Title: Sus scrofa TMEM63A, CSC1-like protein 1 [A0A8D1QMV7]

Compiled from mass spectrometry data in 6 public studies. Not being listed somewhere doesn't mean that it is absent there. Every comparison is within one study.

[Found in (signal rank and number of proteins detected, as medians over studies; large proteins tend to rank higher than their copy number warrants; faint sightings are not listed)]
stomach pylorus | no. 1900 of 3000 (1 study)
anterior pituitary cells | no. 3700 of 6400 (1 study)
lung | no. 4200 of 6100 (1 study)
pancreas | no. 4800 of 6900 (1 study)
pancreatic ductal organoids | no. 5500 of 8300 (1 study)

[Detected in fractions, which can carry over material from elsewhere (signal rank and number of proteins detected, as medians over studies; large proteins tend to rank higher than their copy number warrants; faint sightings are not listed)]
gastric parietal cells, tubulovesicles | no. 120 of 2400 (1 study)
gastric parietal cells, stimulation-associated vesicles | no. 410 of 2400 (1 study)